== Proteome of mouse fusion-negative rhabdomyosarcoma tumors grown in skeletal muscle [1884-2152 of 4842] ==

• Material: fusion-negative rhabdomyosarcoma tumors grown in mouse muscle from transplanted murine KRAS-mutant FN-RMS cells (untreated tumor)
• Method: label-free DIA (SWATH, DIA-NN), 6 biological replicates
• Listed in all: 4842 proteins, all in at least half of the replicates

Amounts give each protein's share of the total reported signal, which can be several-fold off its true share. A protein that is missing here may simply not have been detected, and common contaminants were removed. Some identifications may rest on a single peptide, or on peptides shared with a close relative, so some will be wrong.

Gene	Description	Amount (ppm)	Seen in
Cfi	Complement factor I	93	6/6
Cdc42bpb	Serine/threonine-protein kinase MRCK beta	93	6/6
Rras2	Ras-related protein R-Ras2	93	6/6
Nckap1	Nck-associated protein 1	92	6/6
Hrg	Histidine-rich glycoprotein	92	6/6
Cebpz	CCAAT/enhancer-binding protein zeta	92	5/6
Gar1	H/ACA ribonucleoprotein complex subunit 1	92	6/6
Oasl1	2'-5'-oligoadenylate synthase-like protein 1	92	6/6
Myo5a	Unconventional myosin-Va	92	6/6
Igf2bp2	Insulin-like growth factor 2 mRNA-binding protein 2	92	6/6
Map1s	Microtubule-associated protein 1S	92	6/6
Cisd2	CDGSH iron-sulfur domain-containing protein 2	92	6/6
Ugp2	UTP--glucose-1-phosphate uridylyltransferase	92	6/6
Gnl3	Guanine nucleotide-binding protein-like 3	92	6/6
Lmf2	Lipase maturation factor 2	92	6/6
Ndufv2	NADH dehydrogenase [ubiquinone] flavoprotein 2, mitochondrial	92	6/6
Fundc2	FUN14 domain-containing protein 2	92	6/6
Q91V76	Ester hydrolase C11orf54 homolog	91	6/6
Sccpdh	Saccharopine dehydrogenase-like oxidoreductase	91	6/6
Col3a1	Collagen alpha-1(III) chain	91	6/6
Ctsa	Lysosomal protective protein	91	6/6
Fcgr2	Low affinity immunoglobulin gamma Fc region receptor II	91	6/6
Cul1	Cullin-1	91	6/6
Pfkp	ATP-dependent 6-phosphofructokinase, platelet type	91	6/6
Apmap	Adipocyte plasma membrane-associated protein	91	6/6
Ddx56	Probable ATP-dependent RNA helicase DDX56	91	6/6
Bles03	UPF0696 protein C11orf68 homolog	91	6/6
Impa2	Inositol monophosphatase 2	91	6/6
Steap3	Metalloreductase STEAP3	91	6/6
Abi1	Abl interactor 1	90	6/6
Gphn	Gephyrin	90	6/6
Ankh	Mineralization regulator ANKH	90	6/6
Nup107	Nuclear pore complex protein Nup107	90	6/6
Ap3b1	AP-3 complex subunit beta-1	90	6/6
Flii	Protein flightless-1 homolog	90	6/6
Gorasp2	Golgi reassembly-stacking protein 2	90	6/6
Camk1	Calcium/calmodulin-dependent protein kinase type 1	90	6/6
Saa1	Serum amyloid A-1 protein	90	6/6
Far1	Fatty acyl-CoA reductase 1	90	6/6
Farsa	Phenylalanine--tRNA ligase alpha subunit	90	6/6
Snx12	Sorting nexin-12	90	6/6
Cox7c	Cytochrome c oxidase subunit 7C, mitochondrial	90	4/6
Snrnp40	U5 small nuclear ribonucleoprotein 40 kDa protein	90	6/6
Larp7	La-related protein 7	90	6/6
Sec24b	Sec24 related gene family, member B (S. cerevisiae)	90	6/6
Rnf214	RING finger protein 214	90	5/6
Cwc15	Spliceosome-associated protein CWC15 homolog	90	6/6
Dock9	Dedicator of cytokinesis protein 9	90	5/6
Scfd1	Sec1 family domain-containing protein 1	90	6/6
Dbn1	Drebrin	89	6/6
Matn2	Matrilin-2	89	6/6
Nt5c2	Cytosolic purine 5'-nucleotidase	89	6/6
Smpd4	Sphingomyelin phosphodiesterase 4	89	6/6
Senp3	Sentrin-specific protease 3	89	6/6
Dynlrb1	Dynein light chain roadblock-type 1	89	6/6
Ddt	D-dopachrome decarboxylase	89	6/6
Ufm1	Ubiquitin-fold modifier 1	89	6/6
Gtf3c4	General transcription factor 3C polypeptide 4	89	6/6
Isoc1	Isochorismatase domain-containing protein 1	89	6/6
Pkn2	Serine/threonine-protein kinase N2	89	6/6
Akr1e2	1,5-anhydro-D-fructose reductase	89	6/6
P4ha2	Prolyl 4-hydroxylase subunit alpha-2	89	6/6
Fmnl2	Formin-like protein 2	88	6/6
Srsf9	Serine/arginine-rich splicing factor 9	88	6/6
Nup205	Nucleoporin 205	88	6/6
Sec63	Translocation protein SEC63 homolog	88	6/6
Gmfg	Glia maturation factor gamma	88	6/6
Nploc4	Nuclear protein localization protein 4 homolog	88	6/6
Pop1	Processing of 1, ribonuclease P/MRP family, (S. cerevisiae)	88	6/6
Ctps2	CTP synthase 2	88	6/6
Pfn2	Profilin-2	88	6/6
Tbpl1	TATA box-binding protein-like 1	88	5/6
Cul3	Cullin-3	88	6/6
Ube3a	Ubiquitin-protein ligase E3A	88	6/6
Elp3	Elongator complex protein 3	88	6/6
Acat2	Acetyl-CoA acetyltransferase, cytosolic	88	6/6
Trmt112	Multifunctional methyltransferase subunit TRM112-like protein	88	6/6
Mthfd2	Bifunctional methylenetetrahydrofolate dehydrogenase/cyclohydrolase, mitochondrial	88	6/6
Palm	Paralemmin-1	87	6/6
Pak1	Serine/threonine-protein kinase PAK 1	87	6/6
Fmod	Fibromodulin	87	6/6
Ppp1r12b	Protein phosphatase 1 regulatory subunit 12B	87	5/6
Smarca4	SWI/SNF-related matrix-associated actin-dependent regulator of chromatin subfamily A member 4	87	6/6
Arhgap17	Rho GTPase-activating protein 17	87	6/6
Ero1a	ERO1-like protein alpha	87	6/6
Cars1	Cysteine--tRNA ligase, cytoplasmic	87	6/6
Elp1	Elongator complex protein 1	87	6/6
Tcirg1	V-type proton ATPase subunit a	87	6/6
S100a10	Protein S100-A10	87	6/6
Rad21	Double-strand-break repair protein rad21 homolog	87	6/6
Acsf3	Malonate--CoA ligase ACSF3, mitochondrial	87	4/6
Ccar1	Cell division cycle and apoptosis regulator protein 1	87	6/6
Dnajc2	DnaJ homolog subfamily C member 2	87	6/6
Gbp7	Guanylate-binding protein 7	87	6/6
Gtpbp4	GTP-binding protein 4	87	6/6
Smarcb1	SWI/SNF-related matrix-associated actin-dependent regulator of chromatin subfamily B member 1	87	6/6
Qsox1	Sulfhydryl oxidase 1	87	6/6
Lpcat2	Lysophosphatidylcholine acyltransferase 2	87	6/6
Dnajc7	DnaJ homolog subfamily C member 7	87	6/6
Ddx42	ATP-dependent RNA helicase DDX42	87	6/6
Chordc1	Cysteine and histidine-rich domain-containing protein 1	87	6/6
Bpnt1	3'(2'),5'-bisphosphate nucleotidase 1	87	6/6
Plcg1	1-phosphatidylinositol 4,5-bisphosphate phosphodiesterase gamma-1	87	6/6
Oas1a	2'-5'-oligoadenylate synthase 1A	87	6/6
Cks1b	Cyclin-dependent kinases regulatory subunit 1	86	6/6
Rab9a	Ras-related protein Rab-9A	86	6/6
Slc30a4	Probable proton-coupled zinc antiporter SLC30A4	86	6/6
Nsf	Vesicle-fusing ATPase	86	6/6
Atp6v0c	V-type proton ATPase 16 kDa proteolipid subunit c	86	6/6
Tmod3	Tropomodulin-3	86	6/6
Kpna4	Importin subunit alpha-3	86	6/6
Cox6a1	Cytochrome c oxidase subunit 6A1, mitochondrial	86	6/6
Bud31	Protein BUD31 homolog	86	6/6
Fcer1g	High affinity immunoglobulin epsilon receptor subunit gamma	86	6/6
Nup214	Nuclear pore complex protein Nup214	86	6/6
Grn	Progranulin	86	6/6
Mrps27	Small ribosomal subunit protein mS27	86	6/6
Apaf1	Apoptotic protease-activating factor 1	86	6/6
Uqcrq	Cytochrome b-c1 complex subunit 8	86	6/6
Mrtfa	Myocardin-related transcription factor A	86	6/6
Igf2bp1	Insulin-like growth factor 2 mRNA-binding protein 1	86	6/6
Afg3l2	Mitochondrial inner membrane m-AAA protease component AFG3L2	85	6/6
Stat5b	Signal transducer and activator of transcription 5B	85	6/6
C4bpa	C4b-binding protein	85	6/6
Ranbp3	Ran-binding protein 3	85	6/6
Nol9	Polynucleotide 5'-hydroxyl-kinase NOL9	85	6/6
Kgd4	Alpha-ketoglutarate dehydrogenase component 4	85	6/6
Pcyox1	Prenylcysteine oxidase 1	85	6/6
Trim25	E3 ubiquitin/ISG15 ligase TRIM25	85	6/6
Exoc7	Exocyst complex component 7	85	6/6
Acin1	Apoptotic chromatin condensation inducer in the nucleus	85	6/6
Cdk4	Cyclin-dependent kinase 4	85	6/6
Bms1	BMS1 homolog, ribosome assembly protein (Yeast)	85	5/6
Gcn1	Stalled ribosome sensor GCN1	85	6/6
Gpx8	Probable glutathione peroxidase 8	84	6/6
Vamp8	Vesicle-associated membrane protein 8	84	6/6
Nrdc	Nardilysin	84	6/6
Twf2	Twinfilin-2	84	6/6
Pnpt1	Polyribonucleotide nucleotidyltransferase 1, mitochondrial	84	6/6
Srpra	Signal recognition particle receptor subunit alpha	84	6/6
Wdr6	tRNA (34-2'-O)-methyltransferase regulator WDR6	84	6/6
Srp9	Signal recognition particle 9 kDa protein	84	6/6
Gmds	GDP-mannose 4,6 dehydratase	84	6/6
Znf598	E3 ubiquitin-protein ligase ZNF598	84	6/6
Casp8	Caspase-8	84	6/6
Pofut2	GDP-fucose protein O-fucosyltransferase 2	84	6/6
Prpf38a	Pre-mRNA-splicing factor 38A	84	5/6
Ndufa9	NADH dehydrogenase [ubiquinone] 1 alpha subcomplex subunit 9, mitochondrial	84	6/6
Sec61g	Protein transport protein Sec61 subunit gamma	84	6/6
Clip2	CAP-Gly domain-containing linker protein 2	84	6/6
Ldhb	L-lactate dehydrogenase B chain	83	6/6
Lclat1	Lysocardiolipin acyltransferase 1	83	6/6
Itih3	Inter-alpha-trypsin inhibitor heavy chain H3	83	6/6
Mtpn	Myotrophin	83	6/6
Eif2b2	Translation initiation factor eIF2B subunit beta	83	6/6
Tbl1x	F-box-like/WD repeat-containing protein TBL1X	83	6/6
G3bp2	Ras GTPase-activating protein-binding protein 2	83	6/6
Pdgfrb	Platelet-derived growth factor receptor beta	83	6/6
Dtx3l	E3 ubiquitin-protein ligase DTX3L	83	5/6
Cc2d1a	Coiled-coil and C2 domain-containing protein 1A	83	6/6
Mad2l1	Mitotic spindle assembly checkpoint protein MAD2A	83	6/6
Dchs1	Protocadherin-16	83	6/6
Gtf3c1	General transcription factor 3C polypeptide 1	83	6/6
Srp54	Signal recognition particle subunit SRP54	83	6/6
Tmsb10	Thymosin beta-10	83	6/6
Ly6e	Lymphocyte antigen 6E	83	6/6
Marcksl1	MARCKS-related protein	82	6/6
Mrps22	Small ribosomal subunit protein mS22	82	6/6
Ctbp1	C-terminal-binding protein 1	82	6/6
Sf3b6	Splicing factor 3B subunit 6	82	6/6
Lmnb2	Lamin-B2	82	6/6
Strn	Striatin	82	6/6
Las1l	Ribosomal biogenesis protein LAS1L	82	6/6
Dnajc3	DnaJ homolog subfamily C member 3	82	6/6
Macroh2a1	Core histone macro-H2A.1	82	6/6
Actr10	Actin-related protein 10	82	6/6
Plg	Plasminogen	82	6/6
Cops3	COP9 signalosome complex subunit 3	82	6/6
Psph	Phosphoserine phosphatase	82	6/6
Copg2	Coatomer subunit gamma-2	82	6/6
Ugt1a7	UDP-glucuronosyltransferase 1A7	82	6/6
Exoc2	Exocyst complex component 2	82	5/6
Tor1aip2	Torsin-1A-interacting protein 2	82	6/6
Rbm10	RNA-binding protein 10	82	6/6
Bcl7c	B-cell CLL/lymphoma 7 protein family member C	82	6/6
Ppp1r21	Protein phosphatase 1 regulatory subunit 21	82	6/6
Ppie	Peptidyl-prolyl cis-trans isomerase E	82	6/6
Ogfr	Opioid growth factor receptor	82	6/6
Eef1e1	Eukaryotic translation elongation factor 1 epsilon-1	82	6/6
Pdcl3	Phosducin-like protein 3	82	6/6
Agpat3	1-acyl-sn-glycerol-3-phosphate acyltransferase gamma	81	6/6
Tmco1	Calcium load-activated calcium channel	81	6/6
Ppm1g	Protein phosphatase 1G	81	6/6
Hspa4l	Heat shock 70 kDa protein 4L	81	6/6
Bst2	Bone marrow stromal antigen 2	81	6/6
Coasy	Bifunctional coenzyme A synthase	81	6/6
Pum3	Pumilio homolog 3	81	6/6
Nup153	Nuclear pore complex protein Nup153	81	6/6
Pgghg	Protein-glucosylgalactosylhydroxylysine glucosidase	81	5/6
Hgs	Hepatocyte growth factor-regulated tyrosine kinase substrate	81	6/6
Gemin5	Gem-associated protein 5	81	6/6
Fam114a2	Protein FAM114A2	81	6/6
Rheb	GTP-binding protein Rheb	81	6/6
Rab8b	Ras-related protein Rab-8B	81	6/6
Tram1	Translocating chain-associated membrane protein 1	81	6/6
Tfam	Transcription factor A, mitochondrial	81	6/6
Alkbh3	Alpha-ketoglutarate-dependent dioxygenase alkB homolog 3	81	6/6
Ncoa5	Nuclear receptor coactivator 5	81	6/6
Ufd1	Ubiquitin recognition factor in ER-associated degradation protein 1	81	6/6
Gns	N-acetylglucosamine-6-sulfatase	81	6/6
Ifi30	Gamma-interferon-inducible lysosomal thiol reductase	80	6/6
Fut11	GDP-fucose protein O-fucosyltransferase 4	80	6/6
Ivd	Isovaleryl-CoA dehydrogenase, mitochondrial	80	6/6
Enpp1	Ectonucleotide pyrophosphatase/phosphodiesterase family member 1	80	6/6
Pgam5	Serine/threonine-protein phosphatase PGAM5, mitochondrial	80	6/6
Apeh	Acylamino-acid-releasing enzyme	80	6/6
Acp2	Lysosomal acid phosphatase	80	6/6
Emc1	ER membrane protein complex subunit 1	80	6/6
Prg2	Bone marrow proteoglycan	80	6/6
Dusp9	Dual specificity protein phosphatase	80	6/6
Gaa	Lysosomal alpha-glucosidase	80	6/6
Nmd3	60S ribosomal export protein NMD3	80	6/6
Ech1	Delta(3,5)-Delta(2,4)-dienoyl-CoA isomerase, mitochondrial	80	6/6
Aldh7a1	Alpha-aminoadipic semialdehyde dehydrogenase	80	6/6
Flot2	Flotillin-2	80	6/6
Nt5c3a	Cytosolic 5'-nucleotidase 3A	80	6/6
Rela	Transcription factor p65	80	6/6
Pes1	Pescadillo homolog	79	6/6
Hpcal1	Hippocalcin-like protein 1	79	6/6
Cops8	COP9 signalosome complex subunit 8	79	6/6
Rab35	Ras-related protein Rab-35	79	6/6
Uba5	Ubiquitin-like modifier-activating enzyme 5	79	6/6
Ptgr3	Prostaglandin reductase-3	79	6/6
Cog4	Conserved oligomeric Golgi complex subunit 4	79	6/6
Osbpl11	Oxysterol-binding protein-related protein 11	79	6/6
Dnm3	Dynamin-3	79	4/6
Rbpj	Recombining binding protein suppressor of hairless	79	6/6
Nelfb	Negative elongation factor B	79	6/6
Hexa	Beta-hexosaminidase subunit alpha	79	6/6
Pdcd11	Protein RRP5 homolog	79	5/6
Ccdc25	Coiled-coil domain-containing protein 25	79	6/6
Ripk1	Receptor-interacting serine/threonine-protein kinase 1	79	6/6
Hdac2	Histone deacetylase 2	79	6/6
Rfc3	Replication factor C subunit 3	79	6/6
Plod2	Procollagen-lysine,2-oxoglutarate 5-dioxygenase 2	79	6/6
Hebp1	Heme-binding protein 1	79	6/6
Drap1	Dr1-associated corepressor	79	6/6
RtcA	RNA 3'-terminal phosphate cyclase	79	6/6
Ptges	Prostaglandin E synthase	79	6/6
Itm2b	Integral membrane protein 2B	79	6/6
Bag3	BAG family molecular chaperone regulator 3	79	6/6
Glyr1	Cytokine-like nuclear factor N-PAC	78	6/6
Oasl2	2'-5'-oligoadenylate synthase-like protein 2	78	6/6
Mlkl	Mixed lineage kinase domain-like protein	78	6/6
Cfdp1	Craniofacial development protein 1	78	6/6
Ddx20	Probable ATP-dependent RNA helicase DDX20	78	6/6
Gatd3	Glutamine amidotransferase-like class 1 domain-containing protein 3, mitochondrial	78	6/6
Nxf1	Nuclear RNA export factor 1	78	6/6
Luc7l2	Putative RNA-binding protein Luc7-like 2	78	6/6
Sipa1l3	Signal-induced proliferation-associated 1-like protein 3	78	5/6
Snx4	Sorting nexin-4	78	6/6
Ap1g1	AP-1 complex subunit gamma-1	78	6/6
Prune1	Exopolyphosphatase PRUNE1	78	6/6
Mmp14	Matrix metalloproteinase-14	78	6/6
Ghitm	Growth hormone-inducible transmembrane protein	78	6/6
Pgm3	Phosphoacetylglucosamine mutase	78	6/6
Sppl2a	Signal peptide peptidase-like 2A	78	6/6
Aacs	Acetoacetyl-CoA synthetase	78	6/6
Mcam	Cell surface glycoprotein MUC18	78	6/6